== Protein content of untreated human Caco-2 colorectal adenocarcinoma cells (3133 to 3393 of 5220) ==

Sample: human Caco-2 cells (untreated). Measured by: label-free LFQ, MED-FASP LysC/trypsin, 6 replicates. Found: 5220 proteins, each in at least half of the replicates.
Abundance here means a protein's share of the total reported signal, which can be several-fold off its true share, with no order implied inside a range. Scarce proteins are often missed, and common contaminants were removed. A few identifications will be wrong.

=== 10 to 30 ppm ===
symbol	accession	name
AAK1	Q2M2I8	AP2-associated protein kinase 1
ABHD16A	O95870	Phosphatidylserine lipase ABHD16A
ABI2	Q9NYB9	Abl interactor 2
ABLIM1	O14639	Actin-binding LIM protein 1
ACACA	Q13085	Acetyl-CoA carboxylase 1
ACE	P12821	Angiotensin-converting enzyme
ADH6	P28332	Alcohol dehydrogenase 6
AFTPH	Q6ULP2	Aftiphilin
AGPAT2	O15120	1-acyl-sn-glycerol-3-phosphate acyltransferase beta
AKAP8L	Q9ULX6	A-kinase anchor protein 8-like
ALDH3B1	P43353	Aldehyde dehydrogenase family 3 member B1
ALMS1	Q8TCU4	Centrosome-associated protein ALMS1
ANK2	Q01484	Ankyrin-2
ARHGEF18	Q6ZSZ5	Rho guanine nucleotide exchange factor 18
ARPC5L	Q9BPX5	Actin-related protein 2/3 complex subunit 5-like protein
ARRDC1	Q8N5I2	Arrestin domain-containing protein 1
ASF1A	Q9Y294	Histone chaperone ASF1A
ASPDH	A6ND91	Aspartate dehydrogenase domain-containing protein
ATG16L1	Q676U5	Autophagy-related protein 16-1
ATP13A1	Q9HD20	Endoplasmic reticulum transmembrane helix translocase
ATP6AP2	O75787	Renin receptor
B2M	P61769	Beta-2-microglobulin
BABAM1	Q9NWV8	BRISC and BRCA1-A complex member 1
BICC1	Q9H694	Protein bicaudal C homolog 1
BMS1	Q14692	Ribosome biogenesis protein BMS1 homolog
BOD1L1	Q8NFC6	Biorientation of chromosomes in cell division protein 1-like 1
BUD23	O43709	18S rRNA (guanine-N(7))-methyltransferase
BUD31	P41223	Protein BUD31 homolog
C11orf98	E9PRG8	Uncharacterized protein C11orf98
CA13	Q8N1Q1	Carbonic anhydrase 13
CD55	P08174	Complement decay-accelerating factor
CDC42BPG	Q6DT37	Serine/threonine-protein kinase MRCK gamma
CDK11B	P21127	Cyclin-dependent kinase 11B
CFAP20	Q9Y6A4	Cilia- and flagella-associated protein 20
CFDP1	Q9UEE9	Craniofacial development protein 1
CHAMP1	Q96JM3	Chromosome alignment-maintaining phosphoprotein 1
CHLSN	Q9BRJ6	Protein cholesin
CHP1	Q99653	Calcineurin B homologous protein 1
CIAO2B	Q9Y3D0	Cytosolic iron-sulfur assembly component 2B
CIAO3	Q9H6Q4	Cytosolic iron-sulfur assembly component 3
CLMN	Q96JQ2	Calmin
CMC1	Q7Z7K0	COX assembly mitochondrial protein homolog
CNNM4	Q6P4Q7	Metal transporter CNNM4
CNOT2	Q9NZN8	CCR4-NOT transcription complex subunit 2
CNOT9	Q92600	CCR4-NOT transcription complex subunit 9
COG4	Q9H9E3	Conserved oligomeric Golgi complex subunit 4
COIL	P38432	Coilin
COL5A2	P05997	Collagen alpha-2(V) chain
COMMD10	Q9Y6G5	COMM domain-containing protein 10
COMMD9	Q9P000	COMM domain-containing protein 9
COQ8B	Q96D53	Atypical kinase COQ8B, mitochondrial
COX6B1	P14854	Cytochrome c oxidase subunit 6B1
COX7A2L	O14548	Cytochrome c oxidase subunit 7A2-like, mitochondrial
CRELD1	Q96HD1	Protein disulfide isomerase CRELD1
CRNKL1	Q9BZJ0	Crooked neck-like protein 1
CSNK1D	P48730	Casein kinase I isoform delta
CTTNBP2NL	Q9P2B4	CTTNBP2 N-terminal-like protein
CYP20A1	Q6UW02	Cytochrome P450 20A1
CYP51A1	Q16850	Lanosterol 14-alpha demethylase
CZIB	Q9NWV4	CXXC motif containing zinc binding protein
DAG1	Q14118	Dystroglycan 1
DBR1	Q9UK59	Lariat debranching enzyme
DCAF11	Q8TEB1	DDB1- and CUL4-associated factor 11
DDX10	Q13206	Probable ATP-dependent RNA helicase DDX10
DDX20	Q9UHI6	Probable ATP-dependent RNA helicase DDX20
DENND10/DENND10P1	Q8TCE6	DENN domain-containing protein 10
DNAJC2	Q99543	DnaJ homolog subfamily C member 2
DNAJC25	Q9H1X3	DnaJ homolog subfamily C member 25
DPF2	Q92785	Zinc finger protein ubi-d4
DPYSL3	Q14195	Dihydropyrimidinase-related protein 3
EARS2	Q5JPH6	Nondiscriminating glutamyl-tRNA synthetase EARS2, mitochondrial
EGFR	P00533	Epidermal growth factor receptor
EHBP1	Q8NDI1	EH domain-binding protein 1
ELOVL1	Q9BW60	Very long chain fatty acid elongase 1
ELP1	O95163	Elongator complex protein 1
ENTPD2	Q9Y5L3	Ectonucleoside triphosphate diphosphohydrolase 2
EP300	Q09472	Histone acetyltransferase p300
FADS6	Q8N9I5	Fatty acid desaturase 6
FAM114A1	Q8IWE2	Protein NOXP20
FAM83B	Q5T0W9	Protein FAM83B
FDFT1	P37268	Squalene synthase
FKBP15	Q5T1M5	FK506-binding protein 15
FLCN	Q8NFG4	Folliculin
FLVCR1	Q9Y5Y0	Choline/ethanolamine transporter FLVCR1
FOXA1	P55317	Hepatocyte nuclear factor 3-alpha
FOXP4	Q8IVH2	Forkhead box protein P4
FYTTD1	Q96QD9	UAP56-interacting factor
GALC	P54803	Galactocerebrosidase
GEMIN4	P57678	Gem-associated protein 4
GLRX5	Q86SX6	Glutaredoxin-related protein 5, mitochondrial
GOLM2	Q6P4E1	Protein GOLM2
GPALPP1	Q8IXQ4	GPALPP motifs-containing protein 1
GPD1L	Q8N335	Glycerol-3-phosphate dehydrogenase 1-like protein
GSDME	O60443	Gasdermin-E
HAX1	O00165	HCLS1-associated protein X-1
HLA-C	P10321	HLA class I histocompatibility antigen, C alpha chain
HOOK2	Q96ED9	Protein Hook homolog 2
HS2ST1	Q7LGA3	Heparan sulfate 2-O-sulfotransferase 1
HSPA14	Q0VDF9	Heat shock 70 kDa protein 14
IHH/SHH	Q14623	Indian hedgehog protein
IPMK	Q8NFU5	Inositol polyphosphate multikinase
IPO11	Q9UI26	Importin-11
ITPKC	Q96DU7	Inositol-trisphosphate 3-kinase C
ITSN2	Q9NZM3	Intersectin-2
JMJD4	Q9H9V9	2-oxoglutarate and iron-dependent oxygenase JMJD4
KHK	P50053	Ketohexokinase
KIF1C	O43896	Kinesin-like protein KIF1C
KIF21A	Q7Z4S6	Kinesin-like protein KIF21A
KLC1	Q07866	Kinesin light chain 1
LAMP2	P13473	Lysosome-associated membrane glycoprotein 2
LAMTOR2	Q9Y2Q5	Ragulator complex protein LAMTOR2
LCT	P09848	Lactase/phlorizin hydrolase
LMF2	Q9BU23	Lipase maturation factor 2
LRRC41	Q15345	Leucine-rich repeat-containing protein 41
LUZP1	Q86V48	Leucine zipper protein 1
LYAR	Q9NX58	Cell growth-regulating nucleolar protein
LYRM7	Q5U5X0	Complex III assembly factor LYRM7
MAD1L1	Q9Y6D9	Mitotic spindle assembly checkpoint protein MAD1
MAD2L1	Q13257	Mitotic spindle assembly checkpoint protein MAD2A
MANF	P55145	Mesencephalic astrocyte-derived neurotrophic factor
MAP2K4	P45985	Dual specificity mitogen-activated protein kinase kinase 4
MAPKAPK2	P49137	MAP kinase-activated protein kinase 2
MED23	Q9ULK4	Mediator of RNA polymerase II transcription subunit 23
MFAP1	P55081	Microfibrillar-associated protein 1
MISP3	Q96FF7	Uncharacterized protein MISP3
MOB3A	Q96BX8	MOB kinase activator 3A
MROH1	Q8NDA8	Maestro heat-like repeat-containing protein family member 1
MRPL38	Q96DV4	Large ribosomal subunit protein mL38
MRPL4	Q9BYD3	Large ribosomal subunit protein uL4m
MRPS2	Q9Y399	Small ribosomal subunit protein uS2m
MRPS22	P82650	Small ribosomal subunit protein mS22
MRPS31	Q92665	Small ribosomal subunit protein mS31
MRPS35	P82673	Small ribosomal subunit protein mS35
MRTO4	Q9UKD2	mRNA turnover protein 4 homolog
NCK2	O43639	Cytoplasmic protein NCK2
NCKIPSD	Q9NZQ3	NCK-interacting protein with SH3 domain
NDRG2	Q9UN36	Protein NDRG2
NEK7	Q8TDX7	Serine/threonine-protein kinase Nek7
NFKBIB	Q15653	NF-kappa-B inhibitor beta
NOL6	Q9H6R4	Nucleolar protein 6
NR2F2	P24468	COUP transcription factor 2
NUP58	Q9BVL2	Nucleoporin p58/p45
NUSAP1	Q9BXS6	Nucleolar and spindle-associated protein 1
OARD1	Q9Y530	ADP-ribose glycohydrolase OARD1
OSTC	Q9NRP0	Oligosaccharyltransferase complex subunit OSTC
PATJ	Q8NI35	InaD-like protein
PATL1	Q86TB9	Protein PAT1 homolog 1
PDE12	Q6L8Q7	2',5'-phosphodiesterase 12
PDP1	Q9P0J1	[Pyruvate dehydrogenase [acetyl-transferring]]-phosphatase 1, mitochondrial
PEF1	Q9UBV8	Peflin
PES1	O00541	Pescadillo homolog
PIK3CB	P42338	Phosphatidylinositol 4,5-bisphosphate 3-kinase catalytic subunit beta isoform
PIK3R2	O00459	Phosphatidylinositol 3-kinase regulatory subunit beta
PIK3R4	Q99570	Phosphoinositide 3-kinase regulatory subunit 4
PIP5K1A	Q99755	Phosphatidylinositol 4-phosphate 5-kinase type-1 alpha
PNKP	Q96T60	Bifunctional polynucleotide phosphatase/kinase
PNO1	Q9NRX1	RNA-binding protein PNO1
PON3	Q15166	Serum paraoxonase/lactonase 3
PPIH	O43447	Peptidyl-prolyl cis-trans isomerase H
PPIL2	Q13356	RING-type E3 ubiquitin-protein ligase PPIL2
PQBP1	O60828	Polyglutamine-binding protein 1
PRKAB2	O43741	5'-AMP-activated protein kinase subunit beta-2
PRKRA	O75569	Interferon-inducible double-stranded RNA-dependent protein kinase activator A
PRPF38B	Q5VTL8	Pre-mRNA-splicing factor 38B
PSAT1	Q9Y617	Phosphoserine aminotransferase
PTP4A1/PTP4A2	Q93096	Protein tyrosine phosphatase type IVA 1
QSOX2	Q6ZRP7	Sulfhydryl oxidase 2
RABGGTB	P53611	Geranylgeranyl transferase type-2 subunit beta
RAP1GAP2	Q684P5	Rap1 GTPase-activating protein 2
RBM22	Q9NW64	Pre-mRNA-splicing factor RBM22
RBM3	P98179	RNA-binding protein 3
RBM42	Q9BTD8	RNA-binding protein 42
RBM7	Q9Y580	RNA-binding protein 7
REPS1	Q96D71	RalBP1-associated Eps domain-containing protein 1
RFT1	Q96AA3	Man(5)GlcNAc(2)-PP-dolichol translocation protein RFT1
RHOG	P84095	Rho-related GTP-binding protein RhoG
RIF1	Q5UIP0	Telomere-associated protein RIF1
RMND1	Q9NWS8	Required for meiotic nuclear division protein 1 homolog
RPL7L1	Q6DKI1	Ribosomal protein uL30-like
RPTOR	Q8N122	Regulatory-associated protein of mTOR
RUFY1	Q96T51	RUN and FYVE domain-containing protein 1
SARDH	Q9UL12	Sarcosine dehydrogenase, mitochondrial
SCAF8	Q9UPN6	SR-related and CTD-associated factor 8
SCAMP3	O14828	Secretory carrier-associated membrane protein 3
SCO2	O43819	Protein SCO2 homolog, mitochondrial
SDC1	P18827	Syndecan-1
SDF2	Q99470	Stromal cell-derived factor 2
SDR39U1	Q9NRG7	Epimerase family protein SDR39U1
SEC24B	O95487	Protein transport protein Sec24B
SEC62	Q99442	Translocation protein SEC62
SEH1L	Q96EE3	Nucleoporin SEH1
SEPTIN8	Q92599	Septin-8
SFT2D3	Q587I9	Vesicle transport protein SFT2C
SH2B1	Q9NRF2	SH2B adapter protein 1
SIGIRR	Q6IA17	Single Ig IL-1-related receptor
SIPA1L3	O60292	Signal-induced proliferation-associated 1-like protein 3
SLC16A3	O15427	Monocarboxylate transporter 4
SLC30A9	Q6PML9	Proton-coupled zinc antiporter SLC30A9, mitochondrial
SLC38A10	Q9HBR0	Solute carrier family 38 member 10
SLC39A5	Q6ZMH5	Zinc transporter ZIP5
SMAP1	Q8IYB5	Stromal membrane-associated protein 1
SMARCB1	Q12824	SWI/SNF-related matrix-associated actin-dependent regulator of chromatin subfamily B member 1
SMARCD2	Q92925	SWI/SNF-related matrix-associated actin-dependent regulator of chromatin subfamily D member 2
SMG7	Q92540	Nonsense-mediated mRNA decay factor SMG7
SMIM20	Q8N5G0	Small integral membrane protein 20
SP100	P23497	Nuclear autoantigen Sp-100
SPAG7	O75391	Sperm-associated antigen 7
SPRYD7	Q5W111	SPRY domain-containing protein 7
SPTLC1	O15269	Serine palmitoyltransferase 1
SPTY2D1	Q68D10	Protein SPT2 homolog
SRR	Q9GZT4	Serine racemase
SSR4	P51571	Translocon-associated protein subunit delta
STAM2	O75886	Signal transducing adapter molecule 2
STK11IP	Q8N1F8	Serine/threonine-protein kinase 11-interacting protein
STRBP	Q96SI9	Spermatid perinuclear RNA-binding protein
STX6	O43752	Syntaxin-6
SULT1A1	P50225	Sulfotransferase 1A1
SYNPO	Q8N3V7	Synaptopodin
SYNRG	Q9UMZ2	Synergin gamma
TBC1D17	Q9HA65	TBC1 domain family member 17
TBC1D24	Q9ULP9	TBC1 domain family member 24
TCP11L1	Q9NUJ3	T-complex protein 11-like protein 1
TFIP11	Q9UBB9	Tuftelin-interacting protein 11
THOC3	Q96J01	THO complex subunit 3
TIA1	P31483	Cytotoxic granule associated RNA binding protein TIA1
TIMM9	Q9Y5J7	Mitochondrial import inner membrane translocase subunit Tim9
TMED4	Q7Z7H5	Transmembrane emp24 domain-containing protein 4
TMEM164	Q5U3C3	Transmembrane protein 164
TMEM205	Q6UW68	Transmembrane protein 205
TMEM87B	Q96K49	Transmembrane protein 87B
TOM1L1	O75674	TOM1-like protein 1
TPT1	P13693	Translationally-controlled tumor protein
TRAPPC3	O43617	Trafficking protein particle complex subunit 3
TRIP12	Q14669	E3 ubiquitin-protein ligase TRIP12
TRMT1	Q9NXH9	tRNA (guanine(26)-N(2))-dimethyltransferase
TSR1	Q2NL82	Pre-rRNA-processing protein TSR1 homolog
TXNDC9	O14530	Thioredoxin domain-containing protein 9
TXNRD2	Q9NNW7	Thioredoxin reductase 2, mitochondrial
UBAP2	Q5T6F2	Ubiquitin-associated protein 2
UBQLN4	Q9NRR5	Ubiquilin-4
UBR2	Q8IWV8	E3 ubiquitin-protein ligase UBR2
UBTD2/UBTD1	Q8WUN7	Ubiquitin domain-containing protein 2
UCHL5	Q9Y5K5	Ubiquitin carboxyl-terminal hydrolase isozyme L5
UCKL1	Q9NWZ5	Uridine-cytidine kinase-like 1
UPF2	Q9HAU5	Regulator of nonsense transcripts 2
UPF3B	Q9BZI7	Regulator of nonsense transcripts 3B
USP8	P40818	Ubiquitin carboxyl-terminal hydrolase 8
VIPAS39	Q9H9C1	Spermatogenesis-defective protein 39 homolog
VMP1	Q96GC9	Vacuole membrane protein 1
VPS53	Q5VIR6	Vacuolar protein sorting-associated protein 53 homolog
WAC	Q9BTA9	WW domain-containing adapter protein with coiled-coil
WDR44	Q5JSH3	WD repeat-containing protein 44
WFS1	O76024	Wolframin
WNT11	O96014	Protein Wnt-11
YBX2	Q9Y2T7	Y-box-binding protein 2
YIPF5	Q969M3	Protein YIPF5
ZFYVE26	Q68DK2	Zinc finger FYVE domain-containing protein 26
ZMYM2	Q9UBW7	Zinc finger MYM-type protein 2
ZNF326	Q5BKZ1	DBIRD complex subunit ZNF326
ZNF384	Q8TF68	Zinc finger protein 384
ZNF512	Q96ME7	Zinc finger protein 512